Streptococcus pyogenes strain SP444 whole-cell proteome after 2 h in RPMI 1640 [1-349 of 1048]

Streptococcus pyogenes (group A Streptococcus) is a Gram-positive pathogen that can cause invasive infection and sepsis. The clinical isolate SP444 was grown overnight in brain heart infusion broth, then pelleted, resuspended in RPMI 1640 tissue culture medium and incubated for 2 h at 37 °C. Washed cells were lysed with staphylolysin and bead beating, and their proteins were digested and quantified by label-free SWATH data-independent acquisition against a strain-specific protein database.

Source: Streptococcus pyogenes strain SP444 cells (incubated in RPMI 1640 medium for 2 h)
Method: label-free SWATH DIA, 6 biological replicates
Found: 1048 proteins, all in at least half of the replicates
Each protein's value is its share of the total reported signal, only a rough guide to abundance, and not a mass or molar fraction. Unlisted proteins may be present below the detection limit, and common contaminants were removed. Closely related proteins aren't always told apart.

| Rank | Id | Name | Abundance (%) |
| --- | --- | --- | --- |
| 1 | WP_002986042.1 | type I glyceraldehyde-3-phosphate dehydrogenase | 6 |
| 2 | WP_002982320.1 | chaperonin GroEL | 4.7 |
| 3 | WP_002990541.1 | elongation factor Tu | 4 |
| 4 | WP_002984447.1 | pyruvate kinase | 3.5 |
| 5 | WP_002985288.1 | phosphopyruvate hydratase | 2.6 |
| 6 | WP_011054985.1 | phosphoglycerate kinase | 2.1 |
| 7 | WP_010922599.1 | molecular chaperone DnaK | 2.1 |
| 8 | WP_002983808.1 | ornithine carbamoyltransferase | 1.9 |
| 9 | WP_146707966.1 | fructose-bisphosphate aldolase | 1.9 |
| 10 | WP_011529076.1 | peroxiredoxin | 1.7 |
| 11 | WP_002989981.1 | alpha-ketoacid dehydrogenase subunit beta, partial | 1.5 |
| 12 | WP_002986045.1 | elongation factor G | 1.5 |
| 13 | WP_002984478.1 | Asp23/Gls24 family envelope stress response protein | 1.2 |
| 14 | WP_002984905.1 | 30S ribosomal protein S1 | 1.1 |
| 15 | WP_011528412.1 | triose-phosphate isomerase | 1.1 |
| 16 | WP_002983803.1 | arginine deiminase | 1.1 |
| 17 | WP_002984819.1 | 50S ribosomal protein L7/L12 | 1 |
| 18 | WP_002984645.1 | L-lactate dehydrogenase | 1 |
| 19 | WP_002984031.1 | phosphocarrier protein HPr | 1 |
| 20 | WP_002989978.1 | dihydrolipoyl dehydrogenase | 1 |
| 21 | WP_011528518.1 | ATP-dependent Clp protease ATP-binding subunit | 0.98 |
| 22 | WP_002983928.1 | phosphoglycerate mutase | 0.98 |
| 23 | WP_002983920.1 | DNA-binding protein HU | 0.87 |
| 24 | WP_002984444.1 | ATP-dependent 6-phosphofructokinase | 0.86 |
| 25 | WP_002989934.1 | PTS system mannose/fructose/N-acetylgalactosamine-transporter subunit IIB | 0.82 |
| 26 | WP_002986634.1 | 50S ribosomal protein L5 | 0.8 |
| 27 | WP_011529077.1 | alkyl hydroperoxide reductase subunit F | 0.8 |
| 28 | WP_002989248.1 | NADP-dependent glyceraldehyde-3-phosphate dehydrogenase | 0.77 |
| 29 | WP_002991292.1 | co-chaperone GroES | 0.71 |
| 30 | WP_021299393.1 | dipeptidase PepV | 0.67 |
| 31 | WP_011528820.1 | carbamate kinase | 0.67 |
| 32 | WP_011528807.1 | ATP-dependent Clp protease ATP-binding subunit | 0.65 |
| 33 | WP_002982262.1 | 30S ribosomal protein S2 | 0.64 |
| 34 | WP_011054989.1 | trigger factor | 0.64 |
| 35 | WP_011528152.1 | 50S ribosomal protein L2 | 0.63 |
| 36 | WP_002984475.1 | Asp23/Gls24 family envelope stress response protein | 0.61 |
| 37 | WP_002986625.1 | 30S ribosomal protein S5 | 0.61 |
| 38 | WP_002983862.1 | cell division protein FtsZ | 0.59 |
| 39 | WP_011528639.1 | NADH oxidase | 0.58 |
| 40 | WP_002984691.1 | phosphate acetyltransferase | 0.57 |
| 41 | WP_002985298.1 | 50S ribosomal protein L19 | 0.57 |
| 42 | WP_011529148.1 | IMP dehydrogenase | 0.53 |
| 43 | WP_002987748.1 | 30S ribosomal protein S8 | 0.52 |
| 44 | WP_002990948.1 | manganese-dependent inorganic pyrophosphatase | 0.5 |
| 45 | WP_011017711.1 | dihydrolipoamide acetyltransferase | 0.48 |
| 46 | WP_011528519.1 | phosphopentomutase | 0.47 |
| 47 | WP_011528904.1 | beta-ketoacyl-ACP synthase II | 0.46 |
| 48 | WP_002985768.1 | 50S ribosomal protein L1 | 0.45 |
| 49 | WP_002989983.1 | thiamine pyrophosphate-dependent dehydrogenase E1 component subunit alpha | 0.44 |
| 50 | WP_002986651.1 | 50S ribosomal protein L22 | 0.43 |
| 51 | WP_002986047.1 | 30S ribosomal protein S7 | 0.43 |
| 52 | WP_014407204.1 | 50S ribosomal protein L4 | 0.42 |
| 53 | WP_002982258.1 | elongation factor Ts | 0.42 |
| 54 | WP_002982092.1 | 30S ribosomal protein S4 | 0.42 |
| 55 | WP_002983363.1 | PTS mannose transporter subunit IIAB | 0.41 |
| 56 | WP_002982710.1 | 50S ribosomal protein L13 | 0.4 |
| 57 | hpf | Ribosome hibernation promotion factor | 0.39 |
| 58 | WP_002983837.1 | DNA starvation/stationary phase protection protein | 0.38 |
| 59 | WP_011528747.1 | phosphoenolpyruvate--protein phosphotransferase | 0.37 |
| 60 | WP_021299351.1 | peptide ABC transporter substrate-binding protein | 0.37 |
| 61 | WP_021299077.1 | transketolase | 0.35 |
| 62 | WP_002986607.1 | DNA-directed RNA polymerase subunit alpha | 0.33 |
| 63 | WP_002986629.1 | 50S ribosomal protein L6 | 0.33 |
| 64 | WP_011528160.1 | DNA-directed RNA polymerase subunit beta' | 0.32 |
| 65 | WP_011018156.1 | 3-oxoacyl-[acyl-carrier-protein] reductase | 0.32 |
| 66 | WP_011528520.1 | purine-nucleoside phosphorylase | 0.3 |
| 67 | WP_002990800.1 | 50S ribosomal protein L11 | 0.3 |
| 68 | WP_002985238.1 | F0F1 ATP synthase subunit alpha | 0.29 |
| 69 | WP_021299073.1 | aldo/keto reductase | 0.29 |
| 70 | WP_002984821.1 | 50S ribosomal protein L10 | 0.29 |
| 71 | WP_003058262.1 | glucose-6-phosphate isomerase | 0.29 |
| 72 | WP_011017809.1 | BMP family ABC transporter substrate-binding protein | 0.28 |
| 73 | WP_011528890.1 | PTS sugar transporter subunit IIB | 0.28 |
| 74 | WP_002985850.1 | ATP-dependent Clp protease proteolytic subunit | 0.27 |
| 75 | WP_011017611.1 | F0F1 ATP synthase subunit beta | 0.27 |
| 76 | WP_000529929.1 | 30S ribosomal protein S3 | 0.26 |
| 77 | WP_002988496.1 | elongation factor P | 0.25 |
| 78 | WP_011529123.1 | arginine--tRNA ligase | 0.25 |
| 79 | WP_002992970.1 | glucose-1-phosphate thymidylyltransferase RfbA | 0.25 |
| 80 | WP_002986567.1 | DNA-directed RNA polymerase subunit beta | 0.24 |
| 81 | WP_011529001.1 | tagatose-bisphosphate aldolase | 0.23 |
| 82 | WP_000775731.1 | 50S ribosomal protein L29 | 0.23 |
| 83 | WP_002983117.1 | 30S ribosomal protein S6 | 0.23 |
| 84 | WP_002985763.1 | ribosome recycling factor | 0.22 |
| 85 | WP_002983313.1 | nucleotide exchange factor GrpE | 0.22 |
| 86 | WP_011054719.1 | Sapep family Mn(2+)-dependent dipeptidase | 0.22 |
| 87 | WP_011018166.1 | universal stress protein | 0.22 |
| 88 | WP_011528676.1 | phospho-sugar mutase | 0.21 |
| 89 | WP_011184463.1 | phosphoglucosamine mutase | 0.21 |
| 90 | WP_002986659.1 | 50S ribosomal protein L3 | 0.21 |
| 91 | WP_002986049.1 | 30S ribosomal protein S12 | 0.21 |
| 92 | WP_002986615.1 | 30S ribosomal protein S13 | 0.21 |
| 93 | WP_011528883.1 | glycine--tRNA ligase subunit beta | 0.2 |
| 94 | WP_002982716.1 | 30S ribosomal protein S9 | 0.2 |
| 95 | WP_002986722.1 | ribose-phosphate diphosphokinase | 0.2 |
| 96 | WP_002992286.1 | DAK2 domain-containing protein | 0.2 |
| 97 | WP_009880616.1 | glutamine-hydrolyzing GMP synthase | 0.2 |
| 98 | WP_011528703.1 | extracellular solute-binding protein | 0.2 |
| 99 | WP_002987751.1 | 50S ribosomal protein L18 | 0.19 |
| 100 | WP_002992179.1 | recombinase RecA | 0.19 |
| 101 | rpmA | Large ribosomal subunit protein bL27 | 0.19 |
| 102 | WP_001284518.1 | 30S ribosomal protein S10 | 0.18 |
| 103 | WP_011528530.1 | branched-chain amino acid aminotransferase | 0.18 |
| 104 | WP_011054106.1 | adenylate kinase | 0.18 |
| 105 | WP_002986622.1 | 50S ribosomal protein L15 | 0.18 |
| 106 | WP_011528853.1 | cysteine synthase A | 0.18 |
| 107 | WP_021299366.1 | phosphoenolpyruvate-dependent sugar PTS family porter, EIIA 2 component | 0.18 |
| 108 | WP_012560563.1 | (S)-acetoin forming diacetyl reductase | 0.18 |
| 109 | WP_002993289.1 | glutamate--tRNA ligase | 0.17 |
| 110 | WP_002986602.1 | 50S ribosomal protein L17 | 0.17 |
| 111 | WP_002985149.1 | 50S ribosomal protein L20 | 0.17 |
| 112 | WP_021299262.1 | hypothetical protein | 0.17 |
| 113 | WP_002993686.1 | sn-glycerol-3-phosphate ABC transporter ATP-binding protein UgpC | 0.16 |
| 114 | WP_011528262.1 | amino acid ABC transporter substrate-binding protein | 0.16 |
| 115 | WP_000533765.1 | 30S ribosomal protein S19 | 0.16 |
| 116 | WP_011528299.1 | L-lactate oxidase | 0.16 |
| 117 | WP_004218965.1 | metal ABC transporter substrate-binding protein | 0.16 |
| 118 | pcp | Pyrrolidone-carboxylate peptidase | 0.16 |
| 119 | WP_021299386.1 | NAD-dependent succinate-semialdehyde dehydrogenase | 0.15 |
| 120 | WP_001118387.1 | 30S ribosomal protein S11 | 0.15 |
| 121 | WP_021299066.1 | Cof-type HAD-IIB family hydrolase | 0.15 |
| 122 | WP_000615920.1 | 50S ribosomal protein L14 | 0.15 |
| 123 | WP_002989099.1 | DivIVA domain-containing protein | 0.15 |
| 124 | WP_011528896.1 | translation initiation factor IF-2 | 0.15 |
| 125 | WP_002986624.1 | 50S ribosomal protein L30 | 0.15 |
| 126 | WP_011528186.1 | adenylosuccinate synthase | 0.15 |
| 127 | WP_002986636.1 | 50S ribosomal protein L24 | 0.15 |
| 128 | WP_011017226.1 | CHAP domain-containing protein | 0.14 |
| 129 | WP_002991052.1 | response regulator transcription factor | 0.14 |
| 130 | WP_011528864.1 | aminopeptidase C | 0.14 |
| 131 | WP_002983193.1 | preprotein translocase subunit SecA | 0.14 |
| 132 | M6_Spy1382 | Putative protein phosphatase 2C-type | 0.14 |
| 133 | WP_002981901.1 | ATP-dependent metallopeptidase FtsH/Yme1/Tma family protein | 0.14 |
| 134 | WP_003046456.1 | 30S ribosomal protein S15 | 0.14 |
| 135 | WP_002983847.1 | translational GTPase TypA | 0.14 |
| 136 | WP_011528248.1 | Fe-S cluster assembly ATPase SufC | 0.14 |
| 137 | WP_060388537.1 | type I glutamate--ammonia ligase | 0.13 |
| 138 | WP_011528711.1 | D-alanine--poly(phosphoribitol) ligase subunit DltA | 0.13 |
| 139 | WP_002986123.1 | NAD(P)H-dependent glycerol-3-phosphate dehydrogenase | 0.13 |
| 140 | WP_011528363.1 | threonine--tRNA ligase | 0.13 |
| 141 | WP_011528713.1 | amino acid ABC transporter ATP-binding protein | 0.13 |
| 142 | WP_002983977.1 | superoxide dismutase | 0.13 |
| 143 | WP_009880419.1 | proline--tRNA ligase | 0.12 |
| 144 | WP_010922390.1 | extracellular solute-binding protein | 0.12 |
| 145 | WP_002983356.1 | PTS mannose/fructose/sorbose transporter family subunit IID | 0.12 |
| 146 | WP_011528164.1 | acetate kinase | 0.12 |
| 147 | WP_002986656.1 | 50S ribosomal protein L23 | 0.12 |
| 148 | WP_002985680.1 | catabolite control protein A | 0.12 |
| 149 | WP_014407610.1 | M1 family metallopeptidase | 0.12 |
| 150 | WP_011528963.1 | SPFH domain-containing protein | 0.12 |
| 151 | WP_002983333.1 | enoyl-[acyl-carrier-protein] reductase FabK | 0.11 |
| 152 | WP_002984003.1 | peptidylprolyl isomerase PrsA | 0.11 |
| 153 | WP_011529060.1 | M-related protein Mrp | 0.11 |
| 154 | WP_011528900.1 | serine--tRNA ligase | 0.11 |
| 155 | WP_002985093.1 | bifunctional pyr operon transcriptional regulator/uracil phosphoribosyltransferase PyrR | 0.11 |
| 156 | WP_002985307.1 | type B 50S ribosomal protein L31 | 0.1 |
| 157 | WP_002989695.1 | 30S ribosomal protein S20 | 0.1 |
| 158 | WP_011528270.1 | ribosome biogenesis GTPase Der | 0.1 |
| 159 | WP_021299313.1 | DUF3042 family protein | 0.1 |
| 160 | WP_002982507.1 | CsbD family protein | 0.1 |
| 161 | WP_011529121.1 | DNA mismatch repair protein MutS | 0.1 |
| 162 | WP_002984948.1 | ATP-dependent Clp protease ATP-binding subunit ClpX | 0.1 |
| 163 | WP_002985156.1 | LysM peptidoglycan-binding domain-containing protein | 0.099 |
| 164 | WP_010922595.1 | ACP S-malonyltransferase | 0.099 |
| 165 | WP_002985074.1 | 30S ribosomal protein S16 | 0.098 |
| 166 | WP_002981986.1 | ATP-binding cassette domain-containing protein | 0.097 |
| 167 | WP_002984881.1 | dTDP-glucose 4,6-dehydratase | 0.097 |
| 168 | WP_021299029.1 | thioredoxin | 0.096 |
| 169 | WP_002985854.1 | uracil phosphoribosyltransferase | 0.095 |
| 170 | WP_060388542.1 | YSIRK-type signal peptide-containing protein | 0.095 |
| 171 | WP_002984861.1 | lipoate--protein ligase | 0.094 |
| 172 | WP_010922388.1 | cyclomaltodextrin glucanotransferase | 0.094 |
| 173 | WP_011528224.1 | protein jag | 0.093 |
| 174 | WP_002984470.1 | alkaline shock response membrane anchor protein AmaP | 0.093 |
| 175 | WP_011528261.1 | YebC/PmpR family DNA-binding transcriptional regulator | 0.093 |
| 176 | WP_011528620.1 | dihydropteroate synthase | 0.093 |
| 177 | WP_021299104.1 | aspartate--tRNA ligase | 0.093 |
| 178 | WP_002984100.1 | methionyl aminopeptidase | 0.091 |
| 179 | WP_011889253.1 | tRNA 2-thiouridine(34) synthase MnmA | 0.091 |
| 180 | WP_002982901.1 | ribonuclease J | 0.09 |
| 181 | WP_002982883.1 | 5'-nucleotidase, lipoprotein e(P4) family | 0.09 |
| 182 | WP_011528521.1 | purine-nucleoside phosphorylase | 0.09 |
| 183 | rnj2 | Ribonuclease J 2 | 0.088 |
| 184 | WP_011528809.1 | isoleucine--tRNA ligase | 0.088 |
| 185 | WP_002983122.1 | single-stranded DNA-binding protein | 0.088 |
| 186 | WP_011528911.1 | Asp-tRNA(Asn)/Glu-tRNA(Gln) amidotransferase subunit GatA | 0.087 |
| 187 | M6_Spy1535 | Uncharacterized protein Spy1535 | 0.086 |
| 188 | WP_011528625.1 | redox-sensing transcriptional repressor Rex | 0.086 |
| 189 | WP_011528431.1 | asparagine--tRNA ligase | 0.085 |
| 190 | WP_002984191.1 | ABC transporter permease subunit | 0.084 |
| 191 | WP_011528759.1 | alanine--tRNA ligase | 0.083 |
| 192 | WP_009880659.1 | penicillin-binding protein | 0.083 |
| 193 | WP_002986644.1 | 50S ribosomal protein L16 | 0.083 |
| 194 | WP_002983629.1 | hypothetical protein | 0.083 |
| 195 | WP_011528396.1 | signal recognition particle-docking protein FtsY | 0.082 |
| 196 | WP_012560592.1 | dTDP-4-dehydrorhamnose reductase | 0.082 |
| 197 | WP_002990562.1 | lysine--tRNA ligase | 0.082 |
| 198 | WP_011284834.1 | glutamine--fructose-6-phosphate transaminase (isomerizing) | 0.081 |
| 199 | WP_002994926.1 | PDZ domain-containing protein | 0.081 |
| 200 | WP_002982194.1 | IreB family regulatory phosphoprotein | 0.081 |
| 201 | spyM18_1926 | Nucleoid-associated protein spyM18_1926 | 0.08 |
| 202 | WP_011528596.1 | NAD(P)H nitroreductase | 0.078 |
| 203 | WP_002983860.1 | cell division protein FtsA | 0.078 |
| 204 | WP_011017220.1 | redox-regulated ATPase YchF | 0.077 |
| 205 | WP_021299250.1 | signal recognition particle protein | 0.077 |
| 206 | WP_011528816.1 | ROK family glucokinase | 0.077 |
| 207 | WP_011528928.1 | CHAP domain-containing protein | 0.076 |
| 208 | WP_042769843.1 | oleate hydratase | 0.076 |
| 209 | WP_021299229.1 | ABC transporter ATP-binding protein | 0.075 |
| 210 | WP_011528834.1 | valine--tRNA ligase | 0.073 |
| 211 | WP_011528524.1 | transporter substrate-binding domain-containing protein | 0.072 |
| 212 | rfbC | Protein RmlC homolog | 0.071 |
| 213 | WP_021299151.1 | YtxH domain-containing protein | 0.071 |
| 214 | WP_146707953.1 | carbohydrate ABC transporter substrate-binding protein | 0.071 |
| 215 | WP_011528361.1 | aminopeptidase P family protein | 0.071 |
| 216 | WP_010922281.1 | GTP cyclohydrolase I FolE | 0.071 |
| 217 | WP_060388517.1 | ribose-phosphate diphosphokinase | 0.071 |
| 218 | WP_002989155.1 | peptide chain release factor 3 | 0.07 |
| 219 | WP_021299071.1 | molecular chaperone DnaJ | 0.07 |
| 220 | WP_011528415.1 | sugar-phosphatase | 0.069 |
| 221 | WP_002986125.1 | UTP--glucose-1-phosphate uridylyltransferase GalU | 0.069 |
| 222 | WP_011528128.1 | DNA polymerase III subunit beta | 0.068 |
| 223 | WP_011528750.1 | class 1b ribonucleoside-diphosphate reductase subunit alpha | 0.068 |
| 224 | WP_002990580.1 | HPr kinase/phosphorylase | 0.068 |
| 225 | WP_011528263.1 | MetQ/NlpA family ABC transporter substrate-binding protein | 0.067 |
| 226 | WP_002983878.1 | DUF1827 family protein | 0.066 |
| 227 | WP_002984437.1 | ABC transporter ATP-binding protein | 0.065 |
| 228 | WP_011528249.1 | Fe-S cluster assembly protein SufD | 0.065 |
| 229 | WP_002990299.1 | large conductance mechanosensitive channel protein MscL | 0.065 |
| 230 | WP_002989158.1 | DEAD/DEAH box helicase | 0.063 |
| 231 | WP_011529088.1 | endopeptidase | 0.063 |
| 232 | WP_011018054.1 | Stk1 family PASTA domain-containing Ser/Thr kinase | 0.062 |
| 233 | WP_060388527.1 |  | 0.061 |
| 234 | WP_002983885.1 | DUF1797 family protein | 0.061 |
| 235 | accA | Acetyl-coenzyme A carboxylase carboxyl transferase subunit alpha | 0.061 |
| 236 | WP_002987881.1 | transcription termination/antitermination protein NusG | 0.06 |
| 237 | WP_002990414.1 | UDP-N-acetylglucosamine 1-carboxyvinyltransferase | 0.06 |
| 238 | WP_011018071.1 | thioredoxin-disulfide reductase | 0.06 |
| 239 | WP_021299044.1 | excinuclease ABC subunit UvrA | 0.059 |
| 240 | WP_011528307.1 | methionine--tRNA ligase | 0.059 |
| 241 | WP_011528203.1 | glycine betaine/L-proline ABC transporter ATP-binding protein | 0.059 |
| 242 | WP_003057236.1 | dihydroxyacetone kinase subunit L | 0.058 |
| 243 | WP_146707954.1 | Fe-S cluster assembly protein SufB | 0.058 |
| 244 | WP_002991299.1 | cold-shock protein | 0.058 |
| 245 | WP_002985187.1 | RNA polymerase sigma factor RpoD | 0.058 |
| 246 | WP_002985501.1 | cation-translocating P-type ATPase | 0.057 |
| 247 | WP_021299203.1 | phenylalanine--tRNA ligase subunit beta | 0.057 |
| 248 | WP_003057185.1 | dihydroxyacetone kinase subunit DhaK | 0.057 |
| 249 | WP_011528264.1 | methionine ABC transporter ATP-binding protein | 0.056 |
| 250 | WP_002983626.1 | cell division regulator GpsB | 0.056 |
| 251 | WP_011528910.1 | Asp-tRNA(Asn)/Glu-tRNA(Gln) amidotransferase subunit GatB | 0.056 |
| 252 | WP_002993286.1 | TIGR00266 family protein | 0.056 |
| 253 | WP_002991410.1 | 50S ribosomal protein L9 | 0.055 |
| 254 | WP_011528902.1 | acetyl-CoA carboxylase biotin carboxylase subunit | 0.055 |
| 255 | WP_011528501.1 | 1-phosphofructokinase | 0.055 |
| 256 | WP_021299475.1 | oligoendopeptidase F | 0.054 |
| 257 | WP_003047080.1 |  | 0.053 |
| 258 | WP_011184989.1 | thiol reductase thioredoxin | 0.053 |
| 259 | WP_011018061.1 | CoA transferase subunit A | 0.053 |
| 260 | WP_011054921.1 | galactose-6-phosphate isomerase subunit LacA | 0.053 |
| 261 | WP_011528701.1 | glycogen/starch/alpha-glucan family phosphorylase | 0.053 |
| 262 | WP_002992569.1 | GTP-sensing pleiotropic transcriptional regulator CodY | 0.052 |
| 263 | WP_011528142.1 | adenylosuccinate lyase | 0.052 |
| 264 | murC | UDP-N-acetylmuramate--L-alanine ligase | 0.052 |
| 265 | WP_003049995.1 | hypothetical protein | 0.051 |
| 266 | WP_011528670.1 | formate--tetrahydrofolate ligase | 0.051 |
| 267 | WP_011888813.1 | DUF1846 domain-containing protein | 0.051 |
| 268 | glyQ | Glycine--tRNA ligase alpha subunit | 0.051 |
| 269 | WP_002984920.1 | orotate phosphoribosyltransferase | 0.05 |
| 270 | WP_011528493.1 | carbamoyl-phosphate synthase large subunit | 0.05 |
| 271 | WP_011528866.1 | nicotinate phosphoribosyltransferase | 0.049 |
| 272 | WP_010921828.1 | BMP family ABC transporter substrate-binding protein | 0.049 |
| 273 | WP_011529016.1 | polyribonucleotide nucleotidyltransferase | 0.049 |
| 274 | WP_011528590.1 | peptide-methionine (R)-S-oxide reductase MsrB | 0.048 |
| 275 | WP_011528740.1 | methionine adenosyltransferase | 0.047 |
| 276 | WP_002988954.1 | ribonuclease Y | 0.047 |
| 277 | WP_011529000.1 | PTS lactose transporter subunit IIBC | 0.046 |
| 278 | WP_011528822.1 | B3/4 domain-containing protein | 0.046 |
| 279 | WP_002991146.1 | HD domain-containing protein | 0.046 |
| 280 | WP_002985434.1 | RNase adapter RapZ | 0.046 |
| 281 | WP_002985116.1 | 50S ribosomal protein L21 | 0.046 |
| 282 | WP_002983343.1 | 3-hydroxyacyl-ACP dehydratase FabZ | 0.045 |
| 283 | WP_002990808.1 | peptidylprolyl isomerase | 0.045 |
| 284 | WP_002985561.1 | DUF948 domain-containing protein | 0.044 |
| 285 | WP_021299171.1 | aspartate carbamoyltransferase | 0.044 |
| 286 | WP_011528196.1 | leucine--tRNA ligase | 0.044 |
| 287 | WP_146707962.1 | LPXTG cell wall anchor domain-containing protein | 0.044 |
| 288 | WP_010922253.1 | elongation factor 4 | 0.043 |
| 289 | WP_002987696.1 | phosphate acyltransferase PlsX | 0.043 |
| 290 | WP_002985455.1 | cell division ATP-binding protein FtsE | 0.042 |
| 291 | WP_011528964.1 | CTP synthase | 0.041 |
| 292 | WP_002984514.1 | phosphate signaling complex protein PhoU | 0.041 |
| 293 | rpmG | Large ribosomal subunit protein bL33 | 0.041 |
| 294 | WP_011528891.1 | PTS sugar transporter subunit IIA | 0.041 |
| 295 | WP_011528500.1 | 2-dehydropantoate 2-reductase | 0.041 |
| 296 | WP_011529075.1 | ATP-dependent Clp protease ATP-binding subunit | 0.041 |
| 297 | atpA | V-type ATP synthase alpha chain | 0.04 |
| 298 | WP_002988147.1 | DNA-directed RNA polymerase subunit delta | 0.04 |
| 299 | WP_011528184.1 | tellurite resistance protein | 0.04 |
| 300 | WP_011528447.1 | septation ring formation regulator EzrA | 0.04 |
| 301 | WP_011528481.1 | (d)CMP kinase | 0.04 |
| 302 | WP_010922011.1 | Cof-type HAD-IIB family hydrolase | 0.039 |
| 303 | WP_002983517.1 | galactose-6-phosphate isomerase subunit LacB | 0.039 |
| 304 | WP_011529139.1 | tRNA uridine-5-carboxymethylaminomethyl(34) synthesis enzyme MnmG | 0.039 |
| 305 | WP_002989800.1 | peptide chain release factor 1 | 0.039 |
| 306 | WP_002985645.1 | response regulator transcription factor | 0.038 |
| 307 | WP_002983485.1 | transcription termination/antitermination protein NusA | 0.038 |
| 308 | WP_021299037.1 | signal peptidase I | 0.037 |
| 309 | WP_011184421.1 | orotidine-5'-phosphate decarboxylase | 0.037 |
| 310 | WP_002981912.1 | hypoxanthine phosphoribosyltransferase | 0.036 |
| 311 | WP_002990109.1 | adenine phosphoribosyltransferase | 0.036 |
| 312 | WP_002983385.1 | phosphotransferase family protein | 0.036 |
| 313 | rpiA | Ribose-5-phosphate isomerase A | 0.036 |
| 314 | WP_021299369.1 | hydroxymethylglutaryl-CoA synthase | 0.036 |
| 315 | WP_000290414.1 | 50S ribosomal protein L32 | 0.036 |
| 316 | WP_000440811.1 | 30S ribosomal protein S17 | 0.035 |
| 317 | WP_021299236.1 | GntR family transcriptional regulator | 0.034 |
| 318 | WP_011529128.1 | histidine--tRNA ligase | 0.034 |
| 319 | WP_011284524.1 | nucleoside-triphosphate diphosphatase | 0.034 |
| 320 | WP_002984476.1 | CsbD family protein | 0.034 |
| 321 | WP_002985765.1 | UMP kinase | 0.034 |
| 322 | WP_011528901.1 | acetyl-CoA carboxylase carboxyltransferase subunit beta | 0.034 |
| 323 | WP_011528436.1 | C69 family dipeptidase | 0.033 |
| 324 | WP_002990420.1 | F0F1 ATP synthase subunit B | 0.033 |
| 325 | WP_002983486.1 | YlxR family protein | 0.033 |
| 326 | WP_002983189.1 | mannose-6-phosphate isomerase, class I | 0.033 |
| 327 | WP_060388519.1 | lipoate--protein ligase | 0.033 |
| 328 | WP_021299280.1 | ABC transporter substrate-binding protein | 0.033 |
| 329 | WP_010921893.1 | ABC transporter ATP-binding protein | 0.032 |
| 330 | WP_011017770.1 | ribosome biogenesis GTPase YlqF | 0.032 |
| 331 | WP_002993892.1 | phosphate ABC transporter ATP-binding protein | 0.032 |
| 332 | WP_011529090.1 | PTS trehalose transporter subunit IIBC | 0.032 |
| 333 | WP_002984720.1 | acid phosphatase AphA | 0.031 |
| 334 | WP_002983650.1 | DNA-directed RNA polymerase subunit omega | 0.031 |
| 335 | WP_011529022.1 | NAD(P)H-dependent oxidoreductase | 0.031 |
| 336 | WP_002985140.1 | type I 3-dehydroquinate dehydratase | 0.031 |
| 337 | WP_002982955.1 | DUF536 domain-containing protein | 0.03 |
| 338 | WP_011528494.1 | efflux RND transporter periplasmic adaptor subunit | 0.03 |
| 339 | fmt | Methionyl-tRNA formyltransferase | 0.03 |
| 340 | WP_002986000.1 | ABC transporter ATP-binding protein | 0.03 |
| 341 | WP_021299320.1 | cell division protein SepF | 0.03 |
| 342 | WP_021299339.1 | dihydroorotate oxidase | 0.03 |
| 343 | WP_011528482.1 | translation initiation factor IF-3 | 0.029 |
| 344 | WP_011528583.1 | type II CRISPR RNA-guided endonuclease Cas9 | 0.029 |
| 345 | WP_011528145.1 | acetyltransferase | 0.029 |
| 346 | WP_002986053.1 | pur operon repressor | 0.028 |
| 347 | WP_011528456.1 | LPXTG cell wall anchor domain-containing protein | 0.028 |
| 348 | WP_011529009.1 | DegV family protein | 0.028 |
| 349 | WP_096466706.1 | peptide chain release factor 2 | 0.028 |

Glycolytic enzymes such as glyceraldehyde-3-phosphate dehydrogenase, pyruvate kinase, enolase (phosphopyruvate hydratase), phosphoglycerate kinase and aldolase lead the list, alongside the chaperones GroEL and DnaK and elongation factor Tu. This reflects the fermentative, lactic-acid-producing metabolism of streptococci. The arginine deiminase pathway is also prominent: arginine deiminase, ornithine carbamoyltransferase and carbamate kinase, which generate ATP and ammonia from arginine, all rank highly.